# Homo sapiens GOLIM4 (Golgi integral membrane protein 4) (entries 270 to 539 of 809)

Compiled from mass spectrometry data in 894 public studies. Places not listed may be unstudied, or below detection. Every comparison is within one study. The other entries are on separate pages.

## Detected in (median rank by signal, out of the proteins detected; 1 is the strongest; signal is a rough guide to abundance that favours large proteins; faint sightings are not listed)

- pancreatic islets	#2100 of 4700 (1 study)
- KG-1a cells	#2300 of 6000 (1 study)
- neural progenitor cells	#2600 of 7300 (3 studies, 2500 to 3600)
- 293T cells (Homo sapiens with Severe acute respiratory syndrome coronavirus 2)	#2600 of 7600 (1 study)
- pancreatic stellate cells	#2000 of 4200 (1 study)
- WPMY-1 cells	#1700 of 3100 (1 study)
- SET-2 cells	#2300 of 5900 (1 study)
- MIA PaCa-2 cells	#2400 of 6100 (9 studies, middle half 2100 to 3000)
- Expi293F cells	#1800 of 3400 (1 study)
- HepG2 cells	#2400 of 6200 (19 studies, middle half 1800 to 3100)
- intrahepatic cholangiocarcinoma cell lines	#1600 of 2700 (1 study)
- NCI-H1568 cells	#2600 of 7200 (1 study)
- BxPC-3 cells	#1800 of 3400 (2 studies)
- 293T cells	#2700 of 7600 (1 study)
- Merkel cell carcinoma xenograft tumor (Homo sapiens with Mus musculus)	#3200 of 11000 (1 study)
- monocyte-derived macrophages	#2300 of 5800 (4 studies, 1200 to 3900)
- OE19 cells	#1800 of 3200 (1 study)
- HepAD38 cells	#2000 of 4400 (1 study)
- embryonic stem cells	#2600 of 7200 (5 studies, 1800 to 3700)
- olfactory neuroepithelial cells	#1700 of 2900 (1 study)
- Caco-2 cells (Homo sapiens with Severe acute respiratory syndrome coronavirus 2)	#2200 of 5100 (4 studies, 1600 to 2900)
- dermal lymphatic endothelial cells	#2100 of 4600 (1 study)
- hepatic progenitor cells	#1800 of 3400 (1 study)
- U937 cells	#2400 of 5800 (5 studies, 2000 to 4100)
- KG-1 cells	#2400 of 6000 (1 study)
- HUVEC-CS cells	#2400 of 5900 (1 study)
- colorectal tumor	#2200 of 5100 (4 studies, 1700 to 3300)
- SK-N-SH cells (Homo sapiens with Japanese encephalitis virus)	#1800 of 3200 (1 study)
- SGBS preadipocytes	#1600 of 2600 (1 study)
- podocytes	#1600 of 2700 (2 studies, 1400 to 1900)
- HFE145 cells	#1500 of 2400 (1 study)
- craniopharyngioma	#1900 of 3600 (1 study)
- umbilical vein endothelial cells	#2400 of 5900 (3 studies, 790 to 3000)
- K029A cells	#2600 of 6600 (1 study)
- SNU-387 cells	#2500 of 6300 (2 studies, 2400 to 2600)
- SW480 and SW620 cells	#1900 of 3700 (1 study)
- EA.hy926 cells	#2800 of 7900 (2 studies, 2700 to 2900)
- PC-3 cells	#2600 of 6600 (8 studies, middle half 2400 to 4000)
- right atrium	#2300 of 5200 (2 studies, 2100 to 2500)
- kidney	#2500 of 6400 (1 study)
- internal thoracic artery endothelial cells	#1700 of 3000 (1 study)
- aortic smooth muscle cells	#2300 of 5300 (1 study)
- SCC-25 cells	#1800 of 3300 (1 study)
- high-grade glioma	#2200 of 4600 (1 study)
- KM12C cells	#2600 of 6800 (1 study)
- SUIT-2 cells	#1600 of 2500 (1 study)
- lung endothelial cells	#3000 of 8500 (1 study)
- AMO-1 cells	#2300 of 5300 (1 study)
- melanoma tumor	#1700 of 2700 (1 study)
- cancer-associated fibroblasts	#2600 of 6700 (2 studies, 1400 to 3800)
- SEM cells	#2900 of 8100 (1 study)
- coronary artery endothelial cells	#2000 of 3900 (2 studies, 1700 to 2400)
- cardiac microtissue	#1900 of 3300 (1 study)
- A549-hACE2 cells	#2600 of 6700 (1 study)
- ascending colon	#1500 of 2300 (1 study)
- iPSC-derived neural cells	#2900 of 8300 (1 study)
- DLD-1 cells	#3100 of 8900 (3 studies, 2700 to 5300)
- ML-2 cells	#2500 of 5800 (1 study)
- A549 cells (Homo sapiens with Human adenovirus C serotype 5)	#2400 of 5600 (1 study)
- A549-hACE2 cells (Homo sapiens with Severe acute respiratory syndrome coronavirus 2)	#2700 of 6700 (1 study)
- KM12 cells	#2700 of 6700 (1 study)
- THP-1 cells	#2500 of 5900 (13 studies, middle half 2200 to 2800)
- SK-N-SH cells (Homo sapiens with West Nile virus)	#1800 of 3200 (1 study)
- SiHa cells (Homo sapiens with Human papillomavirus type 16)	#2100 of 3900 (1 study)
- brain endothelial cells	#3000 of 8500 (1 study)
- pluripotent stem cell-derived neurons	#2100 of 4100 (1 study)
- esophagus	#2500 of 5800 (3 studies, 1700 to 3300)
- KGN cells	#2100 of 4100 (3 studies, 1800 to 2200)
- LUHMES cells	#2300 of 4700 (2 studies, 2100 to 2500)
- OE33 cells	#2400 of 5500 (1 study)
- A549 cells	#2700 of 6500 (21 studies, middle half 2100 to 3800)
- Caki-1 cells	#1900 of 3400 (1 study)
- Huh1 cells	#2500 of 5900 (2 studies, 1100 to 4000)
- liver	#2400 of 5000 (12 studies, middle half 1900 to 3000)
- kidney cortex	#2600 of 6200 (1 study)
- prostate cancer cells	#3000 of 8400 (2 studies, 2300 to 3700)
- myoblasts (Homo sapiens with Zika virus)	#1900 of 3300 (1 study)
- bone marrow plasma cells	#2300 of 4900 (2 studies, 2200 to 2500)
- ovarian tumor	#2900 of 7300 (3 studies, 2500 to 5000)
- jejunal mucosa	#2700 of 6400 (1 study)
- colorectal adenoma	#2400 of 5200 (2 studies, 2300 to 2500)
- iPSC-derived neuronal cells	#2900 of 7600 (1 study)
- bronchial epithelial cells	#2000 of 3600 (2 studies, 1100 to 3000)
- platelets	#2000 of 3500 (3 studies, 1700 to 2100)
- kidney endothelial cells	#3100 of 8500 (1 study)
- A375R cells	#2500 of 5600 (1 study)
- MDA-MB-231 cells	#2500 of 5600 (25 studies, middle half 2000 to 2700)
- OV81.2 cells	#2900 of 7200 (1 study)
- T-REx-293 cells	#2800 of 7100 (2 studies, 2500 to 3200)
- THP-1 cells (Homo sapiens with Mycobacterium marinum)	#1900 of 3100 (1 study)
- cardiac organoids	#2500 of 5200 (2 studies, 2000 to 2900)
- blood platelets	#2200 of 4100 (1 study)
- OVCAR-3 cells	#3200 of 8700 (2 studies, 1800 to 4600)
- SW480 cells	#2900 of 7400 (6 studies, 2200 to 5400)
- enteroids	#2700 of 6300 (1 study)
- iPSC-derived astrocytes	#2800 of 6800 (4 studies, 1500 to 3700)
- induced pluripotent stem cells	#3000 of 7900 (10 studies, middle half 2200 to 3400)
- A431 cells	#3100 of 8000 (2 studies, 2600 to 3600)
- SCC13 cells	#2300 of 4400 (1 study)
- NCI-H2030 cells	#2600 of 5600 (2 studies, 2300 to 2900)
- fibroblasts (Homo sapiens with human cytomegalovirus)	#2800 of 6600 (1 study)
- stem cell-derived cardiomyocyte aggregates	#2200 of 4000 (1 study)
- cardiac fibroblasts	#2000 of 3200 (2 studies, 1400 to 2500)
- Caco-2 cells	#2500 of 5200 (5 studies, 1300 to 4200)
- lung	#3000 of 7300 (4 studies, 2600 to 3300)
- keratinocytes	#2300 of 4200 (5 studies, 2100 to 2800)
- RS4;11 cells	#2700 of 5800 (1 study)
- brainstem organoids	#1900 of 3000 (1 study)
- SQ20B cells	#2000 of 3200 (1 study)
- OKF6/TERT1 cells	#2300 of 4100 (1 study)
- UT-7 cells	#2700 of 5900 (1 study)
- MUTZ-3 cells	#2300 of 4200 (1 study)
- NALM-6 cells	#3200 of 8100 (1 study)
- myoblasts	#2100 of 3400 (1 study)
- AML cells	#2800 of 6000 (3 studies, 2600 to 3500)
- RCC4 cells	#2800 of 6300 (1 study)
- Ramos cells	#2900 of 6700 (2 studies, 1900 to 3900)
- brain	#2700 of 5700 (2 studies, 2500 to 2900)
- occipital artery	#2300 of 4200 (1 study)
- MM.1S cells	#2700 of 5600 (6 studies, 2200 to 3500)
- PNT1A cells	#2600 of 5300 (1 study)
- pheochromocytoma cells	#2200 of 3600 (1 study)
- HEL92.1.7 cells	#2800 of 5800 (1 study)
- iPSC-derived podocytes	#2100 of 3400 (1 study)
- Kasumi-1 cells	#2600 of 5200 (2 studies, 2500 to 2700)
- HPAC cells	#2800 of 6100 (1 study)
- pancreatic duct-like organoids	#2600 of 5200 (2 studies, 2200 to 3000)
- tumor pericytes	#2700 of 5600 (1 study)
- DAOY cells	#2800 of 5900 (2 studies, 2600 to 3000)
- cerebral organoids	#3000 of 6800 (5 studies, 2200 to 3700)
- PANC-1 cells	#3100 of 7200 (4 studies, 2000 to 3600)
- JSQ-3 cells	#2100 of 3300 (1 study)
- pancreas	#2900 of 6300 (2 studies, 2400 to 3400)
- EOL-1 cells	#2800 of 5900 (1 study)
- left atrium	#2700 of 5300 (1 study)
- left ventricle	#2900 of 6200 (3 studies, 2800 to 4500)
- SCaBER cells	#2700 of 5400 (1 study)
- SK-BR-3 cells	#2800 of 5700 (2 studies, 1700 to 3800)
- tumor	#2900 of 6200 (1 study)
- cortical organoids	#2600 of 4800 (1 study)
- testis	#2800 of 5700 (1 study)
- A549 cells (Homo sapiens with Severe acute respiratory syndrome coronavirus 2)	#2500 of 4500 (3 studies, 2400 to 3900)
- HEK293T cells	#2800 of 5800 (26 studies, middle half 1800 to 3300)
- retinal pigment epithelium	#3100 of 7100 (1 study)
- SUM159PT cells	#2800 of 5600 (5 studies, 2300 to 3300)
- T47D cells	#2800 of 5700 (4 studies, 2200 to 3700)
- LNCaP cells	#2900 of 6100 (6 studies, 1500 to 5300)
- hepatocyte spheroids	#2200 of 3400 (2 studies, 2000 to 2400)
- SW1463 cells	#3500 of 8600 (1 study)
- K562 cells	#3100 of 6900 (12 studies, middle half 2500 to 3700)
- HMy2.C1R cells	#3300 of 7700 (1 study)
- T-ALL cells	#3300 of 7500 (1 study)
- MDA-MB-468 cells	#3500 of 8800 (2 studies, 3400 to 3700)
- MM6 cells	#2900 of 5900 (1 study)
- stem cell-derived cerebral organoids	#2800 of 5600 (1 study)
- iPSC-derived macrophages	#3600 of 9100 (1 study)
- endothelial cells	#2500 of 4300 (1 study)
- head and neck squamous cell carcinoma tumor	#3600 of 9200 (1 study)
- MCF-7 cells	#3200 of 7300 (14 studies, middle half 2800 to 4000)
- 22Rv1 cells	#2800 of 5600 (6 studies, 830 to 4500)
- bone marrow mesenchymal progenitor cells	#2200 of 3500 (1 study)
- microglia	#3200 of 7200 (1 study)
- brain microvascular endothelial cells	#2600 of 4700 (4 studies, 2200 to 3000)
- Mono-Mac-6 cells	#3000 of 6000 (1 study)
- pancreatic tumor epithelium	#2200 of 3200 (1 study)
- MFM223 and MDA-MB-231 cells	#3200 of 6900 (1 study)
- A673 cells	#3000 of 5900 (2 studies, 1800 to 4100)
- KM12SM cells	#3100 of 6700 (1 study)
- OCI-Ly1 cells	#3400 of 7900 (1 study)
- 2-cell embryo	#3000 of 6100 (1 study)
- iPSC-derived microglia	#3100 of 6500 (1 study)
- ECRF24 cells	#2200 of 3300 (1 study)
- MDA-MB-231-LM2 cells	#2900 of 5600 (1 study)
- granulosa cells	#2600 of 4600 (3 studies, 1700 to 2800)
- iPSC-derived endothelial cells	#3200 of 6700 (1 study)
- H441 cells	#3400 of 7600 (3 studies, 39 to 3800)
- UM-UC-3 cells	#2800 of 5200 (1 study)
- luminal progenitor cells	#3000 of 5800 (1 study)
- pancreatic cancer cells	#3100 of 6300 (3 studies, 1800 to 3600)
- H460 cells	#2700 of 4800 (2 studies, 1600 to 3800)
- WaGa cells (Homo sapiens with Merkel cell polyomavirus)	#2500 of 4200 (1 study)
- MV4-11 cells	#3100 of 6300 (6 studies, 2100 to 5100)
- HSC-6 cells	#2200 of 3200 (1 study)
- primary hepatocytes	#2900 of 5400 (2 studies, 2800 to 3100)
- ABC-1 cells	#2300 of 3300 (1 study)
- EBC-1 cells	#3300 of 7100 (1 study)
- temporal artery	#2600 of 4200 (1 study)
- leukemic stem/progenitor cells	#3500 of 7800 (1 study)
- peripheral blood leukocytes	#2600 of 4100 (1 study)
- diffuse intrinsic pontine glioma cells	#2300 of 3300 (1 study)
- EGI-1 cells	#3000 of 5800 (1 study)
- THP-1 macrophages (Homo sapiens with Vaccinia virus)	#3400 of 7200 (1 study)
- bronchial epithelial cells (Homo sapiens with Severe acute respiratory syndrome-related coronavirus)	#3000 of 5400 (1 study)
- MNT-1 cells	#3100 of 5800 (2 studies, 1500 to 4600)
- A375 cells	#3100 of 6100 (11 studies, middle half 2500 to 3400)
- THP-1 macrophages	#3000 of 5500 (6 studies, 2700 to 3300)
- double-positive cells	#3100 of 5800 (1 study)
- OCI-AML3 cells	#3100 of 6000 (1 study)
- stem cell-derived islets	#2800 of 4700 (1 study)
- medulloblastoma	#3400 of 7200 (1 study)
- breast tumor	#3100 of 5800 (2 studies, 2800 to 3400)
- BT-474 cells	#3000 of 5600 (3 studies, 3000 to 3200)
- lymphoma cell lines	#3900 of 9100 (1 study)
- N/TERT keratinocytes	#2800 of 4700 (1 study)
- QBI-293 cells	#3400 of 7000 (1 study)
- endothelial colony forming cells	#3700 of 8300 (1 study)
- IMR-90 cells	#3500 of 7500 (1 study)
- LPS141 cells	#3400 of 6600 (1 study)
- cultured breast cell line	#3400 of 6900 (1 study)
- OCI-AML5 cells	#3200 of 5900 (1 study)
- hematopoietic stem cells	#2400 of 3500 (1 study)
- iPSC-derived retinal pigment epithelium	#3600 of 7600 (1 study)
- Panc 10.05 cells	#3100 of 5500 (1 study)
- IGROV1 cells	#3000 of 5200 (1 study)
- dermal microvascular endothelial cells	#3400 of 6700 (2 studies, 2700 to 4100)
- A2780 cells	#3600 of 7300 (3 studies, 3200 to 5000)
- myocardium	#3200 of 6000 (1 study)
- iPSC-derived midbrain progenitor cells	#3500 of 6700 (1 study)
- OVSAHO cells	#3000 of 5000 (1 study)
- HBEC3-KT cells	#2900 of 4600 (1 study)
- JHOC-5 cells	#3600 of 6900 (2 studies, 3100 to 4000)
- bronchial epithelial cells (Homo sapiens with Severe acute respiratory syndrome coronavirus 2)	#3200 of 5400 (1 study)
- oral squamous cell carcinoma	#2900 of 4600 (1 study)
- HEL cells	#3200 of 5500 (1 study)
- lung adenocarcinoma cells	#3700 of 7100 (2 studies, 2400 to 4900)
- nasal mucosa	#2800 of 4000 (1 study)
- neurons	#3300 of 5800 (1 study)
- A549-ACE2 cells (Homo sapiens with Severe acute respiratory syndrome-related coronavirus)	#3300 of 5700 (1 study)
- HPAF-II cells	#3100 of 4900 (1 study)
- ES-2 cells	#3100 of 4800 (1 study)
- intracellular in epithelial cells (Pseudomonas aeruginosa with Homo sapiens)	#2900 of 4200 (1 study)
- HEK293 Flp-In cells	#4100 of 8400 (1 study)
- MelJuSo cells	#3100 of 5000 (2 studies, 2400 to 3900)
- dental pulp stem cells	#2900 of 4400 (1 study)
- MCF10A cells	#3800 of 7200 (5 studies, 2900 to 4900)
- LGG275 astrocytoma cells	#3300 of 5300 (1 study)
- OECM-1 cells	#3700 of 6700 (1 study)
- differentiated neural progenitor cells	#3500 of 5900 (1 study)
- prefrontal cortex	#4200 of 8500 (1 study)
- peripheral blood mononuclear cells	#3600 of 6500 (2 studies, 3000 to 4200)
- peripheral blood leukemia cells	#3400 of 5600 (3 studies, 3400 to 3500)
- 143B cells	#3100 of 4500 (1 study)
- SK-N-BE(2)-C cells	#3100 of 4700 (1 study)
- CaOV3 cells	#3300 of 5000 (1 study)
- lung tumor	#3500 of 5700 (4 studies, 2100 to 4500)
- MOLM-13 cells	#4000 of 7600 (2 studies, 2900 to 5200)
- OPM-2 cells	#4200 of 8100 (1 study)
- skin	#3300 of 5200 (3 studies, 1900 to 3600)
- NCI-H660 cells	#4500 of 9500 (1 study)
- adrenal gland	#3900 of 6900 (2 studies, 3400 to 4300)
- exocrine pancreas parenchyma	#3600 of 5900 (1 study)
- peripheral blood AML blasts	#3500 of 5500 (1 study)
- NIH:OVCAR-3 cells	#3300 of 4900 (1 study)
- A549 cells (Homo sapiens with Influenza B virus)	#3500 of 5300 (1 study)
- intestinal organoid monolayers (Homo sapiens with microbial community)	#3800 of 6300 (1 study)
- SK-MEL-2 cells	#3900 of 6600 (1 study)
- LS174T cells	#3700 of 6000 (1 study)
- thoracic aorta	#4000 of 6800 (1 study)
- mobilized peripheral blood CD34+ cells	#4400 of 8300 (1 study)
- HCT116 cells	#4300 of 7800 (9 studies, middle half 3700 to 4500)
- Flp-In 293 cells	#4300 of 7700 (1 study)
- jejunal enteroids	#4100 of 6700 (1 study)
- U1 cells (Homo sapiens with Human immunodeficiency virus 1)	#4000 of 6400 (1 study)
- HT-29 cells	#4800 of 9100 (3 studies, 2500 to 4900)
- breast	#3900 of 5900 (1 study)
- AML blasts	#3900 of 5800 (2 studies, 3400 to 4400)
- LP-1 cells	#4700 of 8100 (1 study)
- prostate cancer organoids	#4400 of 7100 (1 study)
- melanoma	#4500 of 7400 (2 studies, 4200 to 4800)
- CD4+ T cells	#4600 of 7700 (1 study)